Title: Neurospora crassa ylo-1 – Beta-apo-4'-carotenal oxygenase

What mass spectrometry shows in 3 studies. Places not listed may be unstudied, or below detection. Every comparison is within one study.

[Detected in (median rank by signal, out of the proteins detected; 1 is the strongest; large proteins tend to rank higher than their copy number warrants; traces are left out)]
- mycelium | no. 460 of 3600 (1 study)
- cultured cells | no. 770 of 3200 (2 studies, 570 to 980)
- conidia | no. 1200 of 3600 (1 study)